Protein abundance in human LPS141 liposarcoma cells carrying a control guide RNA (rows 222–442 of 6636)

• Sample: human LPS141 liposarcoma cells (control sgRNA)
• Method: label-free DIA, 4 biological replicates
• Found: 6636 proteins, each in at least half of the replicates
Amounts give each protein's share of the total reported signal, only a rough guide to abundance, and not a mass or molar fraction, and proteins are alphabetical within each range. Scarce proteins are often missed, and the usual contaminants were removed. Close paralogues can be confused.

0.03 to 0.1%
ACOT7 (Cytosolic acyl coenzyme A thioester hydrolase) [O00154]; ACTR2 (Actin-related protein 2) [P61160]; AHCY (Adenosylhomocysteinase) [P23526]; APPL2 (DCC-interacting protein 13-beta) [Q8NEU8]; ARHGDIB (Rho GDP-dissociation inhibitor 2) [P52566]; ARPC4 (Actin-related protein 2/3 complex subunit 4) [P59998]; ATP5MG (ATP synthase F(0) complex subunit g, mitochondrial) [O75964]; BANF1 (Barrier-to-autointegration factor) [O75531]; BLVRB (Flavin reductase (NADPH)) [P30043]; BSG (Basigin) [P35613]; CALU (Calumenin) [O43852]; CAPNS1 (Calpain small subunit 1) [P04632]; CAPZB (F-actin-capping protein subunit beta) [P47756].
CCAR2 (Cell cycle and apoptosis regulator protein 2) [Q8N163]; CCT5 (T-complex protein 1 subunit epsilon) [P48643]; CCT6A (T-complex protein 1 subunit zeta) [P40227]; CD44 (CD44 antigen) [P16070]; CD59 (CD59 glycoprotein) [P13987]; CDC42 (Cell division control protein 42 homolog) [P60953]; CDK4 (Cyclin-dependent kinase 4) [P11802]; CLTA (Clathrin light chain A) [P09496]; COG2 (Conserved oligomeric Golgi complex subunit 2) [Q14746]; COTL1 (Coactosin-like protein) [Q14019]; CRKL (Crk-like protein) [P46109]; CS (Citrate synthase, mitochondrial) [O75390]; CSE1L (Exportin-2) [P55060].
CSTB (Cystatin-B) [P04080]; CTPS1 (CTP synthase 1) [P17812]; CYB5R3 (NADH-cytochrome b5 reductase 3) [P00387]; DDOST (Dolichyl-diphosphooligosaccharide--protein glycosyltransferase 48 kDa subunit) [P39656]; DDX39B (Spliceosome RNA helicase DDX39B) [Q13838]; DDX5 (Probable ATP-dependent RNA helicase DDX5) [P17844]; DENR (Density-regulated protein) [O43583]; DHX9 (ATP-dependent RNA helicase A) [Q08211]; DPYSL2 (Dihydropyrimidinase-related protein 2) [Q16555]; DSTN (Destrin) [P60981]; DYNC1H1 (Cytoplasmic dynein 1 heavy chain 1) [Q14204]; EEF1B2 (Elongation factor 1-beta) [P24534]; EIF3K (Eukaryotic translation initiation factor 3 subunit K) [Q9UBQ5].
EIF4A1 (Eukaryotic initiation factor 4A-I) [P60842]; EIF4A3 (Eukaryotic initiation factor 4A-III) [P38919]; EIF4B (Eukaryotic translation initiation factor 4B) [P23588]; EIF6 (Eukaryotic translation initiation factor 6) [P56537]; ELAVL1 (ELAV-like protein 1) [Q15717]; ETFA (Electron transfer flavoprotein subunit alpha, mitochondrial) [P13804]; ETFB (Electron transfer flavoprotein subunit beta) [P38117]; EWSR1 (RNA-binding protein EWS) [Q01844]; EZR (Ezrin) [P15311]; FAT3 (Protocadherin Fat 3) [Q8TDW7]; FBN1 (Fibrillin-1) [P35555]; FKBP2 (Peptidyl-prolyl cis-trans isomerase FKBP2) [P26885]; FSCN1 (Fascin) [Q16658].
FUS/TAF15 (RNA-binding protein FUS) [P35637]; G3BP1 (Ras GTPase-activating protein-binding protein 1) [Q13283]; GDI1 (Rab GDP dissociation inhibitor alpha) [P31150]; GDI2 (Rab GDP dissociation inhibitor beta) [P50395]; GNAI2/GNAI3 (Guanine nucleotide-binding protein G(i) subunit alpha-2) [P04899]; GNB1/GNB2 (Guanine nucleotide-binding protein G(I)/G(S)/G(T) subunit beta-1) [P62873]; GOT2 (Aspartate aminotransferase, mitochondrial) [P00505]; GSN (Gelsolin) [P06396]; GSTM3 (Glutathione S-transferase Mu 3) [P21266]; H1-0 (Histone H1.0) [P07305]; H1-10 (Histone H1.10) [Q92522]; H1-4 (Histone H1.4) [P10412]; H2AC21 (Histone H2A type 2-B) [Q8IUE6].
HDGF (Hepatoma-derived growth factor) [P51858]; HLA-B (HLA class I histocompatibility antigen, B alpha chain) [P01889]; HMGA1 (High mobility group protein HMG-I/HMG-Y) [P17096]; HMGB3 (High mobility group protein B3) [O15347]; HNRNPA0 (Heterogeneous nuclear ribonucleoprotein A0) [Q13151]; HNRNPDL (Heterogeneous nuclear ribonucleoprotein D-like) [O14979]; HNRNPF (Heterogeneous nuclear ribonucleoprotein F) [P52597]; HNRNPH1 (Heterogeneous nuclear ribonucleoprotein H) [P31943]; HNRNPH3 (Heterogeneous nuclear ribonucleoprotein H3) [P31942]; HNRNPL (Heterogeneous nuclear ribonucleoprotein L) [P14866]; HNRNPR/SYNCRIP (Heterogeneous nuclear ribonucleoprotein R) [O43390]; HSD17B10 (3-hydroxyacyl-CoA dehydrogenase type-2) [Q99714]; HSPA4 (Heat shock 70 kDa protein 4) [P34932].
HSPB1 (Heat shock protein beta-1) [P04792]; ILF2 (Interleukin enhancer-binding factor 2) [Q12905]; IMPDH2 (Inosine-5'-monophosphate dehydrogenase 2) [P12268]; IPO5/RANBP6 (Importin-5) [O00410]; IQGAP1 (Ras GTPase-activating-like protein IQGAP1) [P46940]; ITGA3 (Integrin alpha-3) [P26006]; ITGB1 (Integrin beta-1) [P05556]; JPT2 (Jupiter microtubule associated homolog 2) [Q9H910]; KHDRBS1 (KH domain-containing, RNA-binding, signal transduction-associated protein 1) [Q07666]; KHSRP (Far upstream element-binding protein 2) [Q92945]; LASP1 (LIM and SH3 domain protein 1) [Q14847]; LMNB2 (Lamin-B2) [Q03252]; LRRC59 (Leucine-rich repeat-containing protein 59) [Q96AG4].
MAGOH/MAGOHB (Protein mago nashi homolog) [P61326]; MAP4 (Microtubule-associated protein 4) [P27816]; MAPK3 (Mitogen-activated protein kinase 3) [P27361]; MARCKS (Myristoylated alanine-rich C-kinase substrate) [P29966]; MARS1 (Methionine--tRNA ligase, cytoplasmic) [P56192]; MATR3 (Matrin-3) [P43243]; MT2A/MT1G/MT1X (Metallothionein-2) [P02795]; MTHFD1 (C-1-tetrahydrofolate synthase, cytoplasmic) [P11586]; MTOR (Serine/threonine-protein kinase mTOR) [P42345]; MYDGF (Myeloid-derived growth factor) [Q969H8]; MYL12B/MYL12A (Myosin regulatory light chain 12B) [O14950]; NAP1L1/NAP1L4 (Nucleosome assembly protein 1-like 1) [P55209]; NME2 (Nucleoside diphosphate kinase B) [P22392].
NUCKS1 (Nuclear ubiquitous casein and cyclin-dependent kinase substrate 1) [Q9H1E3]; NUDC (Nuclear migration protein nudC) [Q9Y266]; PACSIN3 (Protein kinase C and casein kinase substrate in neurons protein 3) [Q9UKS6]; PAICS (Bifunctional phosphoribosylaminoimidazole carboxylase/phosphoribosylaminoimidazole succinocarboxamide synthetase) [P22234]; PARP1 (Poly [ADP-ribose] polymerase 1) [P09874]; PCBP2 (Poly(rC)-binding protein 2) [Q15366]; PCNA (Proliferating cell nuclear antigen) [P12004]; PDLIM1 (PDZ and LIM domain protein 1) [O00151]; PEBP1 (Phosphatidylethanolamine-binding protein 1) [P30086]; PFDN1 (Prefoldin subunit 1) [O60925]; PFKP (ATP-dependent 6-phosphofructokinase, platelet type) [Q01813]; PGD (6-phosphogluconate dehydrogenase, decarboxylating) [P52209]; PGRMC1 (Membrane-associated progesterone receptor component 1) [O00264].
PHGDH (D-3-phosphoglycerate dehydrogenase) [O43175]; PLIN3 (Perilipin-3) [O60664]; PLS3 (Plastin-3) [P13797]; POLD1 (DNA polymerase delta catalytic subunit) [P28340]; POTEF (POTE ankyrin domain family member F) [A5A3E0]; PPP1CC/PPP1CA/PPP1CB (Serine/threonine-protein phosphatase PP1-gamma catalytic subunit) [P36873]; PPP2R1A (Serine/threonine-protein phosphatase 2A 65 kDa regulatory subunit A alpha isoform) [P30153]; PPP2R5D (Serine/threonine-protein phosphatase 2A 56 kDa regulatory subunit delta isoform) [Q14738]; PRDX2 (Peroxiredoxin-2) [P32119]; PRDX3 (Thioredoxin-dependent peroxide reductase, mitochondrial) [P30048]; PRDX5 (Peroxiredoxin-5, mitochondrial) [P30044]; PRKDC (DNA-dependent protein kinase catalytic subunit) [P78527]; PRPF19 (Pre-mRNA-processing factor 19) [Q9UMS4].
PSMA1 (Proteasome subunit alpha type-1) [P25786]; PSMA4 (Proteasome subunit alpha type-4) [P25789]; PSMA5 (Proteasome subunit alpha type-5) [P28066]; PSMA6 (Proteasome subunit alpha type-6) [P60900]; PSMA7 (Proteasome subunit alpha type-7) [O14818]; PSMB1 (Proteasome subunit beta type-1) [P20618]; PSMB2 (Proteasome subunit beta type-2) [P49721]; PSMB4 (Proteasome subunit beta type-4) [P28070]; PSMB6 (Proteasome subunit beta type-6) [P28072]; PSMC1 (26S proteasome regulatory subunit 4) [P62191]; PSMD13 (26S proteasome non-ATPase regulatory subunit 13) [Q9UNM6]; PTBP1 (Polypyrimidine tract-binding protein 1) [P26599]; PTBP3/PTBP1 (Polypyrimidine tract-binding protein 3) [O95758].
PTGES3 (Prostaglandin E synthase 3) [Q15185]; PTMA (Prothymosin alpha) [P06454]; PYGB (Glycogen phosphorylase, brain form) [P11216]; RAB1A (Ras-related protein Rab-1A) [P62820]; RAB1B (Ras-related protein Rab-1B) [Q9H0U4]; RAB2A/RAB2B (Ras-related protein Rab-2A) [P61019]; RAB5A/RAB5C/RAB5B (Ras-related protein Rab-5A) [P20339]; RAB7A (Ras-related protein Rab-7a) [P51149]; RAC3 (Ras-related C3 botulinum toxin substrate 3) [P60763]; RANBP1 (Ran-specific GTPase-activating protein) [P43487]; RAP1B/RAP1A (Ras-related protein Rap-1b) [P61224]; RBBP4/RBBP7 (Histone-binding protein RBBP4) [Q09028]; RBMX/RBMXL1 (RNA-binding motif protein, X chromosome) [P38159].
RCC2 (Protein RCC2) [Q9P258]; RHOA (Transforming protein RhoA) [P61586]; RPL21 (Large ribosomal subunit protein eL21) [P46778]; RPL35A (Large ribosomal subunit protein eL33) [P18077]; RPL36 (Large ribosomal subunit protein eL36) [Q9Y3U8]; RPL38 (Large ribosomal subunit protein eL38) [P63173]; RPL9 (Large ribosomal subunit protein uL6) [P32969]; RPLP2 (Large ribosomal subunit protein P2) [P05387]; RPN1 (Dolichyl-diphosphooligosaccharide--protein glycosyltransferase subunit 1) [P04843]; RPS10 (Small ribosomal subunit protein eS10) [P46783]; RPS15 (Small ribosomal subunit protein uS19) [P62841]; RPS17 (Small ribosomal subunit protein eS17) [P08708]; RPS21 (Small ribosomal subunit protein eS21) [P63220].
RUVBL1 (RuvB-like 1) [Q9Y265]; RUVBL2 (RuvB-like 2) [Q9Y230]; S100A11 (Protein S100-A11) [P31949]; SARS1 (Serine--tRNA ligase, cytoplasmic) [P49591]; SEC22B (Vesicle-trafficking protein SEC22b) [O75396]; SEPTIN2 (Septin-2) [Q15019]; SEPTIN9 (Septin-9) [Q9UHD8]; SERBP1 (SERPINE1 mRNA-binding protein 1) [Q8NC51]; SET (Protein SET) [Q01105]; SFPQ (Splicing factor, proline- and glutamine-rich) [P23246]; SHMT2 (Serine hydroxymethyltransferase, mitochondrial) [P34897]; SNRPD2 (Small nuclear ribonucleoprotein Sm D2) [P62316]; SNRPF (Small nuclear ribonucleoprotein F) [P62306].
SNRPGP15/SNRPG (Putative small nuclear ribonucleoprotein G-like protein 15) [A8MWD9]; SNX2 (Sorting nexin-2) [O60749]; SRP9 (Signal recognition particle 9 kDa protein) [P49458]; SRSF1 (Serine/arginine-rich splicing factor 1) [Q07955]; SRSF3 (Serine/arginine-rich splicing factor 3) [P84103]; SURF4 (Surfeit locus protein 4) [O15260]; SYNCRIP (Heterogeneous nuclear ribonucleoprotein Q) [O60506]; TALDO1 (Transaldolase) [P37837]; TBCA (Tubulin-specific chaperone A) [O75347]; TCP1 (T-complex protein 1 subunit alpha) [P17987]; TFRC (Transferrin receptor protein 1) [P02786]; TMA7 (Translation machinery-associated protein 7) [Q9Y2S6]; TMED1 (Transmembrane emp24 domain-containing protein 1) [Q13445].
TMEM109 (Voltage-gated monoatomic cation channel TMEM109) [Q9BVC6]; TOMM40 (Mitochondrial import receptor subunit TOM40 homolog) [O96008]; TOMM70 (Mitochondrial import receptor subunit TOM70) [O94826]; TPD52L2 (Tumor protein D54) [O43399]; TPM1 (Tropomyosin alpha-1 chain) [P09493]; TPM3 (Tropomyosin alpha-3 chain) [P06753]; TPT1 (Translationally-controlled tumor protein) [P13693]; TSFM (Elongation factor Ts, mitochondrial) [P43897]; TUBB4B (Tubulin beta-4B chain) [P68371]; TUFM (Elongation factor Tu, mitochondrial) [P49411]; TXNDC5 (Thioredoxin domain-containing protein 5) [Q8NBS9]; U2AF2 (Splicing factor U2AF 65 kDa subunit) [P26368]; UBE2D3/UBE2D2 (Ubiquitin-conjugating enzyme E2 D3) [P61077].
UBE2I (SUMO-conjugating enzyme UBC9) [P63279]; UBE2N (Ubiquitin-conjugating enzyme E2 N) [P61088]; UCHL1 (Ubiquitin carboxyl-terminal hydrolase isozyme L1) [P09936]; USP5 (Ubiquitin carboxyl-terminal hydrolase 5) [P45974]; VAPA (Vesicle-associated membrane protein-associated protein A) [Q9P0L0]; VDAC1 (Non-selective voltage-gated ion channel VDAC1) [P21796]; WARS2 (Tryptophan--tRNA ligase, mitochondrial) [Q9UGM6]; WDR11 (WD repeat-containing protein 11) [Q9BZH6]; XPNPEP3 (Xaa-Pro aminopeptidase 3) [Q9NQH7]; YARS1 (Tyrosine--tRNA ligase, cytoplasmic) [P54577]; YBX1 (Y-box-binding protein 1) [P67809]; YWHAG (14-3-3 protein gamma) [P61981]; YWHAH (14-3-3 protein eta) [Q04917].